BVR (TA01656p1), Drosophila melanogaster [Q9VH72]

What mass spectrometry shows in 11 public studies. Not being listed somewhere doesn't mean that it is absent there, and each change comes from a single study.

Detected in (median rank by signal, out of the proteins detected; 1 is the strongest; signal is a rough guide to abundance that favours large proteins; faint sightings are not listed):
• testis — no. 320 of 5700 (1 study)
• whole body — no. 930 of 4300 (2 studies, 670 to 1200)
• head — no. 1200 of 5100 (2 studies, 1100 to 1300)
• male accessory gland — no. 810 of 1500 (1 study)
• prepupa — no. 1900 of 6900 (1 study)
• larva — no. 1700 of 5100 (2 studies, 1500 to 1900)
• S2 cells (Drosophila melanogaster with Cricket paralysis virus) — no. 880 of 1400 (1 study)
• S2 cells — no. 940 of 1400 (1 study)
• flight muscle — no. 1300 of 2200 (1 study)

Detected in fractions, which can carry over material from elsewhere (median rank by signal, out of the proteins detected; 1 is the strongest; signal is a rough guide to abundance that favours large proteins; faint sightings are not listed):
• L2-4 cells, cytoplasm — no. 440 of 3300 (1 study)
• L2-4 cells, membranes — no. 870 of 3900 (1 study)
• L2-4 cells, soluble nuclear extract — no. 950 of 3800 (1 study)

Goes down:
• salm knockdown vs wild type, in indirect flight muscles of adult Drosophila melanogaster: 4.3x (n=2)

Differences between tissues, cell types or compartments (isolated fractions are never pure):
• jump muscle vs flight muscle, in Drosophila melanogaster: 2.8x lower (n=2)